# PDZK1, Na(+)/H(+) exchange regulatory cofactor NHE-RF3 in Bos taurus

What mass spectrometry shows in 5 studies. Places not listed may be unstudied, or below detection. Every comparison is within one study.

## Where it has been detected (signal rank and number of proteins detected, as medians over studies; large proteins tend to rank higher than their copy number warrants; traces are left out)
* kidney [rank 120 of 5200 (1 study)]
* liver [rank 320 of 720 (1 study)]

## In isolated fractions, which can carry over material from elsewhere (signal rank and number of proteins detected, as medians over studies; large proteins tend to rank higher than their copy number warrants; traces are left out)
* fetal bovine serum, small extracellular vesicles [rank 110 of 800 (1 study)]
* uterine fluid, extracellular vesicles [rank 160 of 1200 (1 study)]
* seminal plasma, extracellular vesicles [rank 380 of 1800 (1 study)]